**Homo sapiens BACH2 (Transcription regulator protein BACH2)**

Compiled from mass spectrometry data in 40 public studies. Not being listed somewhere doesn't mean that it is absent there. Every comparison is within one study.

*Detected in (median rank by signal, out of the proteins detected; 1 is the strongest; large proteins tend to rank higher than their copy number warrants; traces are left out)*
- Burkitt lymphoma tumor | rank 1200 of 4900 (1 study)
- OCI-Ly1 cells | rank 2400 of 7900 (1 study)
- NALM-6 cells | rank 2500 of 8100 (1 study)
- CD4+ T cells | rank 2500 of 7700 (1 study)
- iPSC-derived neuronal cells | rank 2800 of 7600 (1 study)
- iPSC-derived neural cells | rank 3200 of 8300 (1 study)
- Ramos cells | rank 3000 of 6700 (2 studies, 2000 to 3900)
- chronic lymphocytic leukemia cells | rank 2100 of 3000 (1 study)
- iPSC-derived dopaminergic neurons | rank 4000 of 8800 (1 study)
- induced neurons | rank 3900 of 8100 (2 studies, 3600 to 4300)
- T cells | rank 3000 of 4400 (1 study)
- SH-SY5Y cells | rank 3900 of 7300 (2 studies, 3300 to 4600)
- memory T cells | rank 3800 of 5500 (1 study)
- Jurkat cells | rank 5000 of 8100 (2 studies, 4300 to 5700)
- K562 cells | rank 5100 of 8100 (1 study)
- JJN-3 cells | rank 5300 of 8400 (1 study)
- MM.1S cells | rank 5500 of 8300 (1 study)
- NCI-H929 cells | rank 5800 of 8500 (1 study)

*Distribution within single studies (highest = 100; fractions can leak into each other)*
- haematopoietic and lymphoid cancer cell lines 100, ovary cancer cell lines 32, upper aerodigestive tract cancer cell lines 32, lung cancer cell lines 29, down to thyroid cancer cells 14
- 380 cells 100, COG-LL-402h cells 85, NALM-6 cells 65, COG-LL-319h cells 62, down to PEER cells 9

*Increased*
- cortical organoids (IDMA medium) vs undifferentiated iPSCs, in 10-week cortical organoids differentiated from human induced pluripotent stem cells vs human induced pluripotent stem cells (UCLiOO017-A-1 line): quantified only in IDMA organoid (n=3)
- 14 days of differentiation (PBS) vs undifferentiated, in human neural stem cells differentiated in culture for 14 days vs human neural stem cells in culture: 2.2x (n=3)
- embryoid body differentiation vs undifferentiated stem cells, in embryoid bodies differentiated from human H9 embryonic stem cells vs human H9 embryonic stem cells: 2.2x (n=3)
- Ngn2-induced neurons (18 days) vs hiPSCs, in human hiPSC-derived Ngn2-induced neurons vs human hiPSCs: 6x (n=2)
- day 7 of neuronal induction vs undifferentiated iPSCs, in human iPSC-derived cells carrying doxycycline-inducible NGN2, cultured feeder-free: quantified only in Day 7 neurons (n=3)
- day 14 of neuronal induction vs undifferentiated iPSCs, in human iPSC-derived cells carrying doxycycline-inducible NGN2, cultured feeder-free: quantified only in Day 14 neurons (n=3)
- day 14 of neuronal differentiation vs undifferentiated iPSCs, in human KOLF2.1J iPSCs differentiated into neurons in culture: 8.2x (n=5)
- day 21 of neuronal differentiation vs undifferentiated iPSCs, in human KOLF2.1J iPSCs differentiated into neurons in culture: 7.7x (n=5)
- activation for 6 h vs unstimulated, in human Jurkat T cells: 3.4x (n=3)
- activation for 18 h vs unstimulated, in human Jurkat T cells: 3.9x (n=3)
- squamous cell carcinoma vs adenocarcinoma, in early-stage non-small cell lung cancer tumours: 1.4x (n=32)
- DOT1L inhibitor plus EZH2 inhibitor vs DMSO, in human OCI-Ly8 diffuse large B cell lymphoma cells: 1.5x (n=4)

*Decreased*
- EBV infection (2 days) vs uninfected, in primary B cells isolated from human peripheral blood and cultured: 2.3x (n=3)
- EBV infection (4 days) vs uninfected, in primary B cells isolated from human peripheral blood and cultured: 4.5x (n=3)
- EBV infection (7 days) vs uninfected, in primary B cells isolated from human peripheral blood and cultured: 9.8x (n=3)
- EBV infection (14 days) vs uninfected, in primary B cells isolated from human peripheral blood and cultured: 20x (n=3)
- EBV infection (28 days) vs uninfected, in primary B cells isolated from human peripheral blood and cultured: 33x (n=3)
- doxycycline-induced SPG7 E409Q vs uninduced (DMSO), in human HEK cells with inducible His-tagged SPG7: 1.8x (n=5)
- MG132 vs DMSO in complete medium, in human HEK293T cells: 1.8x (n=4)
- MG132 vs DMSO in cysteine-free medium, in human HEK293T cells: 1.8x (n=4)
- HSV-1 (MOI 0.1, 5 days) vs mock infection, in human iPSC-derived (KOLF2.1J) neurons differentiated for 21 days: 1.5x (n=3)
- HSV-1 (MOI 1, 5 days) vs mock infection, in human iPSC-derived (KOLF2.1J) neurons differentiated for 21 days: 1.7x (n=3)

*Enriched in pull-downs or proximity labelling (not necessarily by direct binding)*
- PSMA4-miniTurbo pull-down vs miniTurbo-only control pull-down, both untreated, in streptavidin pull-downs of biotinylated proteins from human HEK293 (Flp-In T-REx) cells expressing PSMA4-miniTurbo vs streptavidin pull-downs of biotinylated proteins from human HEK293 (Flp-In T-REx) cells expressing miniTurbo alone: 3.6x (n=4)
- PSMA4-BirA* pull-down vs BirA* alone, in streptavidin pull-downs from human HEK293T (Flp-In T-REx 293) cells with tetracycline-induced expression of the biotin ligase BirA*, grown with biotin: 3.8x (n=4)
- MAFG miniTurbo pull-down (DMSO) vs NLS-miniTurbo control, in streptavidin pull-downs of biotinylated proteins from human HEK293T cells expressing miniTurbo fusions: quantified only in MAFG DMSO (n=2)

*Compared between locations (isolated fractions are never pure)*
- nucleus vs cytosol, resting cells, in Homo sapiens CD4+ T cells: 1.7x higher (n=3)

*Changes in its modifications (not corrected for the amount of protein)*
- S315 phosphorylation (Q9BYV9): activation for 6 h vs unstimulated, in human Jurkat T cells: 1.8x higher (n=3)
- S315 phosphorylation (Q9BYV9): activation for 18 h vs unstimulated, in human Jurkat T cells: 2.8x higher (n=3)
- S337 phosphorylation (Q9BYV9): activation for 6 h vs unstimulated, in human Jurkat T cells: 2.3x higher (n=3)
- S337 phosphorylation (Q9BYV9): activation for 18 h vs unstimulated, in human Jurkat T cells: 3.7x higher (n=3)
- S367 phosphorylation (Q9BYV9): 30 min anti-IgM stimulation vs unstimulated, both with DMSO solvent, in human BL-2 Burkitt lymphoma cells: 1.4x lower (n=2)
- S510 phosphorylation (Q9BYV9): nifedipine vs DMSO control, in human cardiac organoids derived from pluripotent stem cells in culture: 1.5x higher (n=4)
- S510 phosphorylation (Q9BYV9): activation for 18 h vs unstimulated, in human Jurkat T cells: 2.8x higher (n=3)
- Y448 phosphorylation (Q9BYV9): additional 10% serum (10 min) vs untreated, in human SU-DHL-4 cells: 30x lower (n=4)